== Staphylococcus aureus YdbS-like PH domain-containing protein (SAOUHSC_02308) [Q2FWI3] ==

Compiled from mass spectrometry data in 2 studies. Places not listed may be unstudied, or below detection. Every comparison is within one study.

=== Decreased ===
- monensin-resistant mutant 2 vs susceptible parent strain [Staphylococcus aureus USA300 JE2 strains grown in Mueller-Hinton broth]: 2.9× (n=2)
- monensin-resistant mutant 3 vs susceptible parent strain [Staphylococcus aureus USA300 JE2 strains grown in Mueller-Hinton broth]: 2× (n=2)
- monensin-resistant mutant 4 vs susceptible parent strain [Staphylococcus aureus USA300 JE2 strains grown in Mueller-Hinton broth]: 2.3× (n=2)
- 3.13 µM I16 vs DMSO, stationary phase [Staphylococcus aureus NCTC 8325 cultures in stationary growth phase]: 1.6× (n=3)